== Ptpn6 Tyrosine-protein phosphatase non-receptor type 6 in Mus musculus (entries 1 to 170 of 340) ==

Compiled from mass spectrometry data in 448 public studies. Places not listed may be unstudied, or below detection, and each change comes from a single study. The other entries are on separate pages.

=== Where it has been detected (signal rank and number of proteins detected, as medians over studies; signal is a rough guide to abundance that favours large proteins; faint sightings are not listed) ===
* N9 microglia — #16 of 6300 (1 study)
* activated B cells — #56 of 7800 (2 studies, 28 to 83)
* bone marrow inflammatory monocytes — #52 of 6700 (1 study)
* spleen B cells — #53 of 5900 (2 studies, 50 to 56)
* B cells — #74 of 6000 (3 studies, 47 to 95)
* naive CD8+ T cells — #74 of 4700 (2 studies, 69 to 78)
* AML cells — #85 of 5600 (1 study)
* naive CD4+ T cells — #68 of 3500 (4 studies, 56 to 140)
* bone marrow monocytes — #85 of 4100 (1 study)
* blood myeloid cells — #100 of 6000 (1 study)
* alveolar macrophages — #90 of 4000 (1 study)
* spinal cord macrophages — #140 of 8400 (1 study)
* Hoxb8-derived neutrophils — #94 of 3900 (1 study)
* lung neutrophils — #98 of 4000 (2 studies, 80 to 120)
* preosteoclasts — #120 of 5600 (1 study)
* marginal zone B cells — #120 of 4900 (1 study)
* splenic marginal zone B cells — #120 of 4900 (1 study)
* activated CD4+ T cells — #120 of 4600 (2 studies)
* bone marrow neutrophils — #110 of 3700 (4 studies, 73 to 170)
* RAW264.7 cells (Mus musculus with Streptococcus suis) — #100 of 2800 (1 study)
* spleen — #160 of 6100 (13 studies, middle half 76 to 350)
* MutuDC cells — #160 of 6400 (1 study)
* peritoneal exudate cells — #140 of 4700 (1 study)
* activated splenocytes — #150 of 5000 (1 study)
* dendritic cells — #51 of 560 (1 study)
* monocytic MDSCs — #110 of 1900 (1 study)
* peritoneal mast cells — #170 of 4700 (1 study)
* lymph node T cells — #220 of 7000 (1 study)
* blood progenitor cells — #250 of 8300 (1 study)
* blood basophils — #160 of 3700 (1 study)
* lineage-negative bone marrow cells — #180 of 4000 (1 study)
* dorsal root ganglion macrophages — #130 of 1900 (1 study)
* osteoclasts — #190 of 3400 (1 study)
* Hoxb8-derived macrophages — #230 of 5100 (2 studies, 200 to 270)
* T cells — #230 of 5100 (4 studies, 88 to 610)
* Th17 cells — #220 of 4600 (2 studies, 180 to 270)
* splenic red pulp macrophages — #270 of 6400 (1 study)
* CD4+ T cells — #260 of 6100 (9 studies, middle half 210 to 350)
* pre-B cells — #200 of 3000 (2 studies, 190 to 210)
* spleen T cells — #210 of 3300 (1 study)
* immortalized bone marrow-derived macrophages — #240 of 4400 (5 studies, 58 to 410)
* bone marrow-derived macrophages — #220 of 3600 (13 studies, middle half 140 to 270)
* microglia — #280 of 5600 (10 studies, middle half 180 to 420)
* synovial fluid — #170 of 2000 (1 study)
* peritoneal macrophages — #320 of 6800 (1 study)
* CD8+ T cells — #310 of 6500 (15 studies, middle half 210 to 450)
* T-cell blasts — #250 of 4100 (1 study)
* RAW264.7 cells — #240 of 3800 (6 studies, 120 to 400)
* cultured microglia — #330 of 7000 (1 study)
* macrophages — #290 of 5500 (2 studies, 250 to 340)
* IMG microglial cells — #350 of 7700 (2 studies, 300 to 400)
* forearm bone — #320 of 6400 (1 study)
* bone marrow-derived dendritic cells (Mus musculus with Murine coronavirus) — #210 of 2600 (1 study)
* Hoxb8 progenitor cells — #300 of 4800 (1 study)
* bone marrow pro/pre-B cells — #280 of 4200 (1 study)
* immortalized macrophages — #260 of 3400 (2 studies, 170 to 360)
* bone marrow-derived dendritic cells — #240 of 2900 (2 studies, 220 to 260)
* splenic CD4+ T cells — #190 of 1700 (1 study)
* kidney abscess (Mus musculus with Staphylococcus aureus) — #210 of 2100 (1 study)
* femur — #370 of 6200 (1 study)
* pelvis — #360 of 6100 (1 study)
* natural killer cells — #320 of 4600 (2 studies, 260 to 370)
* calvaria — #320 of 4600 (1 study)
* myeloid-derived suppressor cells — #89 of 340 (1 study)
* J774A.1 cells — #380 of 5900 (1 study)
* colon tuft cells — #140 of 830 (1 study)
* cytotoxic T cells — #410 of 6600 (5 studies, 300 to 1100)
* bone marrow myeloid cells — #87 of 300 (1 study)
* induced regulatory T cells — #310 of 3800 (1 study)
* leukemia stem cells — #400 of 6100 (2 studies, 160 to 640)
* thymus — #460 of 7800 (3 studies, 340 to 520)
* BV-2 cells — #430 of 6000 (5 studies, 330 to 610)
* activated T cells — #280 of 2300 (1 study)
* preMegE bone marrow progenitors — #390 of 4200 (1 study)
* hematopoietic stem cells — #240 of 1500 (3 studies, 140 to 570)
* BMA3.1A7 cells — #450 of 5500 (1 study)
* abscess interface (Mus musculus with Staphylococcus aureus) — #290 of 2200 (1 study)
* bone marrow — #320 of 2600 (5 studies, 140 to 440)
* fetal liver HSPCs — #410 of 3800 (1 study)
* hematopoietic progenitor cells — #540 of 6600 (1 study)
* mast cells — #550 of 6600 (1 study)
* preCFU-E bone marrow progenitors — #460 of 4400 (1 study)
* LSK hematopoietic stem and progenitor cells — #280 of 1500 (1 study)
* Th2 cells — #610 of 7200 (2 studies, 490 to 740)
* mini-oocytes — #570 of 6000 (1 study)
* Hoxb8-FL cells — #380 of 2600 (1 study)
* sublingual gland — #490 of 3900 (1 study)
* bone marrow-derived macrophages (Mus musculus with Mycobacterium avium) — #400 of 2100 (1 study)
* Ba/F3 cells — #610 of 4900 (3 studies, 500 to 740)
* MH22a cells — #720 of 6300 (1 study)
* reticulocytes — #410 of 2000 (1 study)
* liver-recruited macrophages — #640 of 4600 (1 study)
* γδT17 cells — #760 of 6100 (1 study)
* colon (Mus musculus with Citrobacter rodentium) — #710 of 4700 (1 study)
* cancer-associated fibroblasts — #840 of 5500 (1 study)
* PMJ2-R cells — #220 of 370 (1 study)
* pancreatic islets — #900 of 5900 (5 studies, 710 to 1900)
* cortical thymic epithelial cells — #660 of 2900 (1 study)
* lung tumor — #940 of 5000 (2 studies, 450 to 1400)
* pancreatic ductal adenocarcinoma xenograft (Homo sapiens with Mus musculus) — #730 of 2800 (1 study)
* B16-F10 cells — #1200 of 7400 (1 study)
* submandibular gland — #900 of 3900 (1 study)
* pancreas — #1300 of 7400 (2 studies, 400 to 2200)
* bronchoalveolar lavage fluid — #660 of 1900 (2 studies, 510 to 800)
* forebrain — #1300 of 7600 (1 study)
* cecal submucosal edema — #710 of 2100 (1 study)
* epididymal white adipose tissue — #1200 of 5500 (4 studies, 990 to 1300)
* diaphragm — #1300 of 6100 (1 study)
* gastric epithelial cells — #1100 of 4400 (1 study)
* ML-1 cells — #1400 of 7000 (1 study)
* aortic arch — #690 of 1700 (1 study)
* gonadal white adipocytes — #1500 of 7600 (1 study)
* paw skin — #1400 of 6900 (2 studies, 820 to 2000)
* subcutaneous white adipose tissue — #1400 of 6100 (3 studies, 550 to 2400)
* cecal contents (microbial community with Mus musculus) — #750 of 1800 (1 study)
* lung — #1300 of 5800 (17 studies, middle half 1200 to 1500)
* neuroblastoma tumor — #1600 of 8200 (2 studies, 1100 to 2100)
* cortical GFP-negative cells — #1100 of 3900 (2 studies, 770 to 1500)
* inhibitory forebrain neurons — #1100 of 3800 (1 study)
* visceral adipose tissue — #1500 of 6300 (2 studies, 720 to 2300)
* hepatocellular carcinoma tumor — #630 of 1100 (1 study)
* jejunum — #1700 of 7600 (2 studies, 1300 to 2200)
* saliva — #1100 of 2700 (1 study)
* colon — #1300 of 4400 (8 studies, middle half 1200 to 1700)
* subcutaneous adipose tissue — #1600 of 6200 (2 studies, 1600 to 1700)
* colon epithelial cells — #1700 of 6800 (3 studies, 1000 to 2700)
* alveolar type 2 cells — #1300 of 3700 (1 study)
* pluripotent stem cells — #1800 of 7000 (1 study)
* kidney tubules — #1700 of 6100 (2 studies, 1100 to 2300)
* liver sinusoidal endothelial cells — #1800 of 6500 (1 study)
* B16 cells — #1700 of 5600 (1 study)
* liver — #1600 of 5200 (75 studies, middle half 1200 to 1900)
* intestine — #1800 of 6000 (4 studies, 740 to 4000)
* skin — #1200 of 2700 (3 studies, 1100 to 3200)
* cecum — #1600 of 4200 (1 study)
* sciatic nerve — #2000 of 6700 (4 studies, 870 to 4300)
* kidney — #1900 of 5800 (19 studies, middle half 1700 to 2400)
* ileum — #2000 of 6100 (1 study)
* tendon — #1200 of 2300 (1 study)
* late 2-cell embryo — #1900 of 5200 (2 studies, 1800 to 2000)
* gastruloids — #1800 of 5000 (1 study)
* Paneth cells (Mus musculus with Salmonella enterica) — #1800 of 4600 (1 study)
* hepatocytes — #2400 of 7600 (3 studies, 860 to 3000)
* small intestine — #2100 of 6000 (2 studies, 1800 to 2500)
* glomerulus — #2000 of 5100 (2 studies, 1600 to 2400)
* late 1-cell embryo — #2000 of 5200 (2 studies, 1900 to 2100)
* full-grown oocytes — #1700 of 3800 (2 studies, 1400 to 2100)
* brown adipose tissue — #2300 of 6600 (2 studies, 2200 to 2500)
* kidney cortex — #1200 of 1800 (1 study)
* stomach — #2600 of 7700 (3 studies, 2400 to 3400)
* MII oocytes — #2100 of 5200 (2 studies, 2000 to 2300)
* heart — #2100 of 4900 (5 studies, 1400 to 3300)
* Paneth cells — #2100 of 4600 (1 study)
* CGR8 cells — #2400 of 6000 (1 study)
* Hepa 1-6 cells — #2400 of 6100 (2 studies, 2100 to 2700)
* distal colon — #2400 of 6000 (1 study)
* embryo — #2300 of 5400 (2 studies, 2200 to 2400)
* oocytes — #2000 of 3900 (2 studies, 1400 to 2700)
* small cell lung cancer cells — #2500 of 5700 (1 study)
* proximal colon — #2500 of 5900 (1 study)
* embryonic stem cells — #2400 of 5000 (21 studies, middle half 1900 to 2800)
* mammary xenograft tumor (Homo sapiens with Mus musculus) — #3100 of 8100 (1 study)
* spermatogonia — #2900 of 7300 (1 study)
* heart left ventricle — #2500 of 5100 (2 studies, 2100 to 2900)
* forepaw — #2000 of 3500 (1 study)
* oocytes and preimplantation embryos — #1800 of 2600 (1 study)
* colon epithelium (Mus musculus with Citrobacter rodentium) — #2800 of 6300 (1 study)
* dorsal root ganglion — #3400 of 8800 (2 studies, 2700 to 4100)
* AML12 cells — #2700 of 5800 (2 studies, 1900 to 3600)
* posterior presomitic mesoderm — #3100 of 7400 (1 study)